ADP compounds hydrolase NudE (nudE), Escherichia coli

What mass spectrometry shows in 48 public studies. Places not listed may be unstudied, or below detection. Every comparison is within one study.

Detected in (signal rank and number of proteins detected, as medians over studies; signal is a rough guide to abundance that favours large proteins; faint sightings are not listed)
- cultured cells (Escherichia coli with Piromyces finnis)	rank 710 of 1600 (1 study)
- cultured cells (Escherichia coli with Escherichia virus T7)	rank 950 of 2700 (1 study)
- cultured cells	rank 960 of 1700 (42 studies, middle half 790 to 1100)
- cultured cells (Escherichia coli with Escherichia phage hildybeyeler)	rank 1300 of 2400 (1 study)
- biofilm	rank 1300 of 2100 (2 studies, 1200 to 1500)

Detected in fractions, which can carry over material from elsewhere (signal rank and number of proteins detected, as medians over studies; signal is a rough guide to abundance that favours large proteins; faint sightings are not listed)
- cultured cells, insoluble fraction	rank 540 of 2200 (1 study)

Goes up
- Escherichia coli MG1655 cells grown in LB; dnaKJ deletion vs wild type: 1.7× (n=2)
- uropathogenic Escherichia coli CFT073 cells grown in MOPS glucose minimal medium; aerobic vs anaerobic growth, wild type: 2.2× (n=3)
- Escherichia coli K-12 MG1655 cells grown in MOPS glucose minimal medium; aerobic vs anaerobic growth, wild type: 2.8× (n=3)

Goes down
- Escherichia coli K-12 DH5α cells grown in M9LB medium; early stationary phase vs exponential phase: 1.6× (n=3)
- Escherichia coli K-12 MG1655 cells grown in Gutnick minimal medium and nitrogen-starved for 24 h; sdsR deletion vs wild type: 1.5× (n=3)

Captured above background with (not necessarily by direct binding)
- soluble lysate of Escherichia coli on Ni-NTA columns; Resc4 pull-down vs column without bait: 4.4× (n=2)